**SPINDOC, Spindlin interactor and repressor of chromatin-binding protein in Homo sapiens**

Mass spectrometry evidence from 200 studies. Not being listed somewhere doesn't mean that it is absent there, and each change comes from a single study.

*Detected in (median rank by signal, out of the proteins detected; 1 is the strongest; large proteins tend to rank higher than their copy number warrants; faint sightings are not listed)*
hESC-derived organoids [#2400 of 7200 (1 study)]
KBM-7 cells [#2600 of 7500 (1 study)]
prostate tumor orthograft (Homo sapiens with Mus musculus) [#1700 of 3100 (1 study)]
VCaP cells [#2500 of 6300 (2 studies, 2000 to 3000)]
OVCAR-8 cells [#2800 of 6600 (1 study)]
RC-K8 cells [#3100 of 7800 (1 study)]
lentoid bodies [#3400 of 8700 (1 study)]
Kasumi-1 cells [#2500 of 4500 (1 study)]
RS4;11 cells [#2800 of 5800 (1 study)]
T-ALL cells [#3200 of 7500 (1 study)]
HEK293T cells (Homo sapiens with Severe acute respiratory syndrome coronavirus 2) [#2800 of 5200 (1 study)]
MAST109 cells [#3900 of 8700 (1 study)]
A2780 cells [#3600 of 7300 (1 study)]
iPSC-derived midbrain progenitor cells [#3400 of 6700 (1 study)]
HEK293 Flp-In cells [#3800 of 8400 (1 study)]
SEM cells [#3900 of 8100 (1 study)]
D283 Med cells [#4300 of 9600 (1 study)]
neural stem cells [#4000 of 8400 (2 studies, 3600 to 4500)]
MD55A3 cells [#3900 of 7700 (1 study)]
Jurkat cells [#3800 of 7500 (6 studies, 2300 to 5800)]
embryonic stem cells [#3700 of 7200 (3 studies, 3500 to 4200)]
NT2-D1 cells [#3100 of 5000 (1 study)]
iPSC-derived cardiomyocytes [#4100 of 8600 (2 studies)]
Mast97 cells [#4200 of 8700 (1 study)]
LX-2 cells [#3900 of 7300 (2 studies)]
HEK293T cells [#3900 of 7100 (12 studies, middle half 3800 to 4500)]
cancer cell lines [#4100 of 7300 (1 study)]
germinal vesicle oocytes [#3700 of 6000 (1 study)]
embryoid bodies [#4100 of 7200 (1 study)]
HAP1 cells [#4100 of 7100 (7 studies, 3500 to 4400)]
stem cell-derived cerebral organoids [#3600 of 5600 (1 study)]
SW620 cells [#4300 of 7900 (1 study)]
HFFF-TERT fibroblasts (Homo sapiens with human cytomegalovirus) [#3700 of 5800 (1 study)]
KG-1a cells [#3800 of 6000 (1 study)]
RKO cells [#4200 of 7300 (2 studies, 4000 to 4400)]
lymphoma cell lines [#4700 of 9100 (1 study)]
Flp-In T-REx 293 cells [#4500 of 8300 (1 study)]
induced pluripotent stem cells [#4300 of 7900 (10 studies, middle half 2900 to 4700)]
SH-SY5Y cells [#4600 of 8600 (8 studies, middle half 4000 to 4800)]
QBI-293 cells [#4100 of 7000 (1 study)]
LM2 cells [#4300 of 7400 (1 study)]
DKFZ-BT40 cells [#3700 of 5600 (1 study)]
K562 cells [#4500 of 8200 (4 studies, 2900 to 5900)]
HMC3 cells [#4500 of 8100 (2 studies, 4300 to 4600)]
U2OS cells [#4400 of 7800 (6 studies, 4200 to 6200)]
SET-2 cells [#3900 of 5900 (1 study)]
mesenchymal stem cells [#4000 of 6300 (1 study)]
NALM-6 cells [#4600 of 8100 (1 study)]
NB4 cells [#3900 of 6000 (1 study)]
MOLT-4 cells [#4000 of 6100 (1 study)]
K029A cells [#4200 of 6600 (1 study)]
SUM159PT cells [#4100 of 6400 (1 study)]
A549 cells [#4600 of 8000 (4 studies, 4400 to 5200)]
HCT116 cells [#4500 of 7600 (10 studies, middle half 4200 to 4800)]
Ramos cells [#4300 of 6800 (1 study)]
induced neurons [#4700 of 8100 (2 studies, 2700 to 6700)]
GSC456 glioblastoma stem cells [#4300 of 7000 (1 study)]
SU.86.86 cells [#4600 of 7900 (1 study)]
neural progenitor cells [#4500 of 7500 (2 studies, 3700 to 5300)]
mobilized peripheral blood CD34+ cells [#4800 of 8300 (1 study)]
SK-N-BE(2) cells [#4300 of 6800 (2 studies, 4100 to 4500)]
SK-MEL-147 cells [#4700 of 8000 (1 study)]
PANC-1 cells [#4900 of 8500 (2 studies, 4400 to 5300)]
TIG-3 cells [#4300 of 6700 (1 study)]
PSN1 cells [#5000 of 8900 (1 study)]
MCF7 and T47D cells [#4600 of 7400 (1 study)]
iPS cells [#4500 of 7100 (2 studies, 2700 to 6300)]
A549 cells (Homo sapiens with Simian adenovirus Y25 with Severe acute respiratory syndrome coronavirus 2) [#4300 of 6400 (1 study)]
KCNR cells [#5000 of 8700 (1 study)]
U937 cells [#4600 of 7300 (1 study)]
LPS141 cells [#4400 of 6600 (1 study)]
colon cancer cells [#4300 of 6100 (1 study)]
HEK293 cells [#4900 of 8100 (13 studies, middle half 4500 to 5600)]
BT-474 cells [#4900 of 8000 (2 studies, 4200 to 5700)]
MCF-7 cells [#4900 of 7700 (4 studies, 3400 to 5300)]
1321N1 cells [#5800 of 11000 (1 study)]
EA.hy926 cells [#5000 of 7900 (2 studies, 3900 to 6100)]
COR-L24 cells [#5200 of 8500 (1 study)]
HT-29 cells [#4900 of 7500 (1 study)]
A375 cells [#5100 of 8000 (5 studies, 2200 to 5500)]
OCI-Ly1 cells [#5100 of 7900 (1 study)]
SW480 cells [#5300 of 8500 (3 studies, 4300 to 6200)]
HepG2 cells [#5300 of 8200 (3 studies, 4800 to 5700)]
GAMG cells [#5000 of 7400 (1 study)]
KYSE-270 cells [#5400 of 8300 (1 study)]
293T cells (Homo sapiens with Severe acute respiratory syndrome coronavirus 2) [#5200 of 7600 (1 study)]
293T cells [#5100 of 7600 (1 study)]
LP-1 cells [#5400 of 8100 (1 study)]
iPSC-derived neuronal cells [#5300 of 7600 (1 study)]
MM.1S cells [#5500 of 8300 (1 study)]
MDA-MB-468 cells [#6300 of 11000 (1 study)]
NCI-H660 cells [#5900 of 9500 (1 study)]
HT-1080 cells [#5600 of 8500 (2 studies, 5400 to 5900)]
MDA-MB-231 cells [#5300 of 7700 (7 studies, 3800 to 5800)]
Huh7 cells [#6400 of 11000 (1 study)]
IMR-90 cells [#5500 of 8100 (1 study)]
iPSC-derived neural cells [#5700 of 8300 (1 study)]
trophectoderm-like cells [#5800 of 8600 (1 study)]
TT cells [#5700 of 8100 (1 study)]
kidney endothelial cells [#5900 of 8500 (1 study)]
head and neck squamous cell carcinoma tumor [#6200 of 9200 (1 study)]
prostate cancer cells [#6400 of 9600 (1 study)]
Merkel cell carcinoma xenograft tumor (Homo sapiens with Mus musculus) [#7200 of 11000 (1 study)]

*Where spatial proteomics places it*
nucleus [U2OS cells, HEK293 cells]
nucleus/chromatin [U2OS cells]

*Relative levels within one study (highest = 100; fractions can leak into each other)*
bone cancer cell lines 100, haematopoietic and lymphoid cancer cell lines 74, urinary tract cancer cells 63, autonomic ganglia cancer cell lines 62, down to biliary tract cancer cell lines 26
CAL-51 cells 100, HCC1419 cells 82, SUM149PT cells 81, MDA-MB-157 cells 78, down to BT-20 cells 55
RS4;11 cells 100, KG-1a cells 51, SET-2 cells 49, NB4 cells 46, down to THP-1 cells 12
fractions of neural stem cells: nucleus 100, whole 24, cytosol 18

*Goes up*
SARS-CoV-2 infection (24 h) vs uninfected, in human A549-ACE2 cells: 1.3x (n=2)
EBV infection (4 days) vs uninfected, in primary B cells isolated from human peripheral blood and cultured: 2.3x (n=3)
EBV infection (7 days) vs uninfected, in primary B cells isolated from human peripheral blood and cultured: 2.5x (n=3)
EBV infection (14 days) vs uninfected, in primary B cells isolated from human peripheral blood and cultured: 2.5x (n=3)
EBV infection (28 days) vs uninfected, in primary B cells isolated from human peripheral blood and cultured: 2.3x (n=3)
narciclasine (24 h) vs DMSO, in human HMC3 microglial cells: 2.3x (n=3)
DMAG-17 (3 days) vs untreated, in proliferative early-passage human IMR90 lung fibroblasts: 1.5x (n=3)
iPSC 201B7 vs parental dermal fibroblasts, in human induced pluripotent stem cells 201B7 vs human dermal fibroblasts HDF1388 in culture: quantified only in iPSC (n=3)
chronic BRAF-inhibitor resistant vs parental, both DMSO-treated, in human K029A melanoma cells: 1.9x (n=3)
pitavastatin plus GGPP vs pitavastatin alone, in BRAF-inhibitor resistant cells, in human K029A melanoma cells: 1.3x (n=3)
large cell neuroendocrine carcinoma vs adenocarcinoma, in early-stage non-small cell lung cancer tumours: 2x (n=10)
500 nM brequinar (7 days) vs DMSO, in human PaTu-8902 pancreatic cancer cells: 1.4x (n=3)
5 uM brequinar (24 h) vs DMSO, in human PaTu-8988T pancreatic cancer cells: 1.7x (n=3)
H2O2 (60 min) vs untreated, in chromatin fraction of human U2OS cells: 1.7x (n=4)

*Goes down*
22Rv1 prostate cancer cells vs benign RWPE-1 cells, both in MEM, in human 22Rv1 prostate cancer cells vs human RWPE-1 benign prostate epithelial cells: quantified only in RWPE-1 MEM (n=3)
cortical organoids (IDMA medium) vs undifferentiated iPSCs, in 10-week cortical organoids differentiated from human induced pluripotent stem cells vs human induced pluripotent stem cells (UCLiOO017-A-1 line): quantified only in iPSC (n=3)
MG132 vs DMSO in cysteine-free medium, in human HEK293T cells: 1.5x (n=4)
14 days on 2D polystyrene vs day 0, in CD34-positive hematopoietic stem cells from mobilized peripheral blood of healthy donors, expanded in vitro: 2.1x (n=4)
14 days on 3D PDMS scaffolds vs day 0, in CD34-positive hematopoietic stem cells from mobilized peripheral blood of healthy donors, expanded in vitro: 2x (n=4)
acetaminophen vs DMSO vehicle, in human HepG2 hepatoma cells: 2.1x (n=3)
PHD2 and GSTP1 double knockout vs control, in human HT29 colorectal cancer cells: 1.7x (n=3)
Inflachromene (5 days) vs untreated, in proliferative early-passage human IMR90 lung fibroblasts: 1.8x (n=3)
serum starvation (0.01% FBS, 1 day) vs complete medium, in proliferative early-passage human IMR90 lung fibroblasts: 1.6x (n=3)
day 7 of neuronal induction vs undifferentiated iPSCs, in human iPSC-derived cells carrying doxycycline-inducible NGN2, cultured feeder-free: 3.5x (n=3)
day 14 of neuronal induction vs undifferentiated iPSCs, in human iPSC-derived cells carrying doxycycline-inducible NGN2, cultured feeder-free: 4x (n=3)
day 17 of differentiation vs day 0, in human induced pluripotent stem cells differentiated into keratinocytes in culture: 2x (n=5)
day 7 of neuronal differentiation vs undifferentiated iPSCs, in human KOLF2.1J iPSCs differentiated into neurons in culture: 3.2x (n=5)
day 10 of neuronal differentiation vs undifferentiated iPSCs, in human KOLF2.1J iPSCs differentiated into neurons in culture: 3.3x (n=5)
day 14 of neuronal differentiation vs undifferentiated iPSCs, in human KOLF2.1J iPSCs differentiated into neurons in culture: 4.6x (n=5)
day 21 of neuronal differentiation vs undifferentiated iPSCs, in human KOLF2.1J iPSCs differentiated into neurons in culture: 5.5x (n=5)
day 28 of neuronal differentiation vs undifferentiated iPSCs, in human KOLF2.1J iPSCs differentiated into neurons in culture: 7.8x (n=5)
day 4 of differentiation vs day 0 iPSCs, in human Ff-I01 iPSCs differentiated into hepatocyte-like cells in 2D culture: 1.5x (n=2)
day 7 of differentiation vs day 0 iPSCs, in human Ff-I01 iPSCs differentiated into hepatocyte-like cells in 2D culture: 1.5x (n=3)
day 9 of differentiation vs day 0 iPSCs, in human Ff-I01 iPSCs differentiated into hepatocyte-like cells in 2D culture: 1.7x (n=3)
day 11 of differentiation vs day 0 iPSCs, in human Ff-I01 iPSCs differentiated into hepatocyte-like cells in 2D culture: 2.3x (n=3)
day 13 of differentiation vs day 0 iPSCs, in human Ff-I01 iPSCs differentiated into hepatocyte-like cells in 2D culture: 2.8x (n=3)
10 nM R1881 vs ethanol vehicle, in human LNCaP cells grown in charcoal-stripped serum medium: 2.3x (n=3)
IFNγ (250 U/ml, 48 h) vs untreated, in human MD55A3 melanoma cells: 14x (n=2)
palbociclib (7 days) vs DMSO, in serum-containing medium, in human MDA-MB-231 breast cancer cells: 1.4x (n=2)
palbociclib (7 days) vs DMSO, serum-free medium for the last 24 h, in human MDA-MB-231 breast cancer cells: 1.4x (n=3)
IFN-γ (48 h) vs no IFN-γ, both with PTP4A1 siRNA, in human NCI-H1944 lung adenocarcinoma cells: 1.3x (n=3)
β-boswellic acid (50 µM, 48 h) vs untreated, in human PC-3 prostate cancer cells: 2.2x (n=3)
retinoic acid (7 days) vs vehicle, in human SH-SY5Y neuroblastoma cells: 1.9x (n=3)
FT671 vs DMSO, undifferentiated, in human SH-SY5Y neuroblastoma cells: 1.8x (n=3)
differentiation for 10 days vs undifferentiated, wild type, in human SH-SY5Y neuroblastoma cells: 1.6x (n=3)

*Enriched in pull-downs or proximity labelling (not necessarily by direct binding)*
p62 pull-down vs IgG control, untreated cells, in anti-p62 immunoprecipitates from human A549 cells vs IgG control immunoprecipitates from human A549 cells: quantified only in p62 IP untreated (n=4)
IL-23alpha co-IP vs empty vector, both UV-irradiated, in co-immunoprecipitates from transfected human cells: 2.9x (n=3)
SUMO2/3 pull-down vs IgG control pull-down, vehicle-treated, in RIME chromatin pull-downs from human VCaP cells: quantified only in SUMO DMSO vehicle (n=3)

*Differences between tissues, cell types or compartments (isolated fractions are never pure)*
nucleus vs cytosol, resting cells, in Homo sapiens CD4+ T cells: 4.5x higher (n=3)
HepG2 cells vs PH5CH hepatocytes, in Homo sapiens: 2.2x lower (n=3)
HLE cells vs PH5CH hepatocytes, in Homo sapiens: 1.8x lower (n=3)
nucleus vs whole cell input, in human neural stem cells: 4.1x higher (n=4)
nucleus vs cytosol, in human neural stem cells: 5.6x higher (n=4)

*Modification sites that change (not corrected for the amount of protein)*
S121 phosphorylation (Q9BUA3): hypoxia and glucose deprivation vs normoxia and glucose-replete, in human 5637 bladder cancer cells: 1.7x higher (n=3)
S121 phosphorylation (Q9BUA3): 30 min anti-IgM stimulation vs unstimulated, both with DMSO solvent, in human BL-2 Burkitt lymphoma cells: 1.4x higher (n=2)
S121 phosphorylation (Q9BUA3): vvDD-IL2 vaccinia virus infection vs mock, in human PANC-1 pancreatic carcinoma cells: 1.3x higher (n=4)
S121 phosphorylation (Q9BUA3): DYRK1A(WT)-SFB overexpression vs parental, in human RPE-1 retinal pigment epithelial cells: 1.4x lower (n=4)
S121 phosphorylation (Q9BUA3): 8 days vs 0 min of differentiation, in human pluripotent stem cells differentiating into cerebral organoids: 1.5x higher (n=4)
S148 phosphorylation (Q9BUA3): 30 min anti-IgM stimulation vs unstimulated, both with DMSO solvent, in human BL-2 Burkitt lymphoma cells: 1.5x lower (n=2)
S148 phosphorylation (Q9BUA3): 10% serum (10 min) vs untreated, in human HaCaT cells: 12x higher (n=4)
S148 phosphorylation (Q9BUA3): cisplatin for 24 h vs untreated, V5 control cells, in human OVCAR5 ovarian cancer cells: 2.9x higher (n=4)
S148 phosphorylation (Q9BUA3): cisplatin for 24 h vs untreated, V5-CT45 cells, in human OVCAR5 ovarian cancer cells: 3x higher (n=4)
S148 phosphorylation (Q9BUA3): ETC-159 (56 h) vs vehicle, in orthotopic xenograft tumours of human HPAF-II pancreatic cancer cells in NSG mice: 1.7x lower (n=5)
S148 and/or S152 phosphorylation (Q9BUA3): z-VAD-FMK added to carfilzomib vs carfilzomib alone, in human MM.1S multiple myeloma cells: 1.9x higher (n=3)
S152 phosphorylation (Q9BUA3): additional 10% serum (10 min) vs untreated, in human SU-DHL-4 cells: 27x higher (n=4)
S152 phosphorylation (Q9BUA3): LB-100 (4 µM, 12 h) vs untreated, in human SW-480 colorectal adenocarcinoma cells: 1.7x lower (n=4)
S152 phosphorylation (Q9BUA3): ETC-159 (56 h) vs vehicle, in orthotopic xenograft tumours of human HPAF-II pancreatic cancer cells in NSG mice: 1.7x lower (n=5)
S248 phosphorylation (Q9BUA3): SARS-CoV-2 infection (24 h) vs mock, in human A549-ACE2 cells: 2x higher (n=3)
S248 phosphorylation (Q9BUA3): 30 min anti-IgM stimulation vs unstimulated, both with DMSO solvent, in human BL-2 Burkitt lymphoma cells: 1.5x lower (n=2)
S248 phosphorylation (Q9BUA3): cisplatin for 24 h vs untreated, V5-CT45 cells, in human OVCAR5 ovarian cancer cells: 1.6x higher (n=4)
S248 phosphorylation (Q9BUA3): DYRK1A(WT)-SFB overexpression vs parental, in human RPE-1 retinal pigment epithelial cells: 1.5x lower (n=4)
S248 phosphorylation (Q9BUA3): 4 days vs 0 min of differentiation, in human pluripotent stem cells differentiating into cerebral organoids: 1.3x higher (n=4)
S248 phosphorylation (Q9BUA3): ETC-159 (56 h) vs vehicle, in orthotopic xenograft tumours of human HPAF-II pancreatic cancer cells in NSG mice: 2.7x lower (n=5)
S251 phosphorylation (Q9BUA3): SARS-CoV-2 infection (24 h) vs mock, in human A549-ACE2 cells: 1.7x higher (n=3)
S251 phosphorylation (Q9BUA3): 10% serum (10 min) vs untreated, in human ML-1 cells: 9.6x higher (n=4)
S251 phosphorylation (Q9BUA3): cisplatin for 24 h vs untreated, V5-CT45 cells, in human OVCAR5 ovarian cancer cells: 1.6x higher (n=4)
S251 phosphorylation (Q9BUA3): USP7 inhibitor (2 h) vs untreated, in human retinal pigment epithelial cells: 1.4x lower (n=3)
S251 phosphorylation (Q9BUA3): USP7 inhibitor (4 h) vs untreated, in human retinal pigment epithelial cells: 1.8x lower (n=2)
S251 phosphorylation (Q9BUA3): okadaic acid vs untreated, in human retinal pigment epithelial cells: 2.1x lower (n=3)
S251 phosphorylation (Q9BUA3): DYRK1A(WT)-SFB overexpression vs parental, in human RPE-1 retinal pigment epithelial cells: 1.3x lower (n=4)
S251 phosphorylation (Q9BUA3): additional 10% serum (10 min) vs untreated, in human SU-DHL-4 cells: 83x higher (n=4)
S251 phosphorylation (Q9BUA3): ETC-159 (56 h) vs vehicle, in orthotopic xenograft tumours of human HPAF-II pancreatic cancer cells in NSG mice: 3x lower (n=5)
S308 phosphorylation (Q9BUA3): RICTOR shRNA vs scrambled shRNA, both not irradiated, in human ACHN kidney cancer cells with RICTOR shRNA vs human ACHN kidney cancer cells with scrambled shRNA: 3.5x lower (n=4)
S308 phosphorylation (Q9BUA3): cisplatin for 24 h vs untreated, V5-CT45 cells, in human OVCAR5 ovarian cancer cells: 2.1x lower (n=4)
S308 phosphorylation (Q9BUA3): DYRK1A(WT)-SFB overexpression vs parental, in human RPE-1 retinal pigment epithelial cells: 1.3x lower (n=4)
S308 phosphorylation (Q9BUA3): LB-100 (4 µM, 12 h) vs untreated, in human SW-480 colorectal adenocarcinoma cells: 1.8x lower (n=4)
S310 phosphorylation (Q9BUA3): DYRK1A(WT)-SFB overexpression vs parental, in human RPE-1 retinal pigment epithelial cells: 1.3x lower (n=4)
S55 phosphorylation (Q9BUA3): 10% serum (10 min) vs untreated, in human BT-474 cells: 20x lower (n=4)
S55 phosphorylation (Q9BUA3): kinase-dead DYRK1A(K188R)-SFB vs wild-type DYRK1A-SFB overexpression, in human RPE-1 retinal pigment epithelial cells: 1.8x lower (n=4)
S82 phosphorylation (Q9BUA3): MRTX1257 (72 h) vs DMSO, in human SW837 colorectal cancer cells: 1.3x lower (n=4)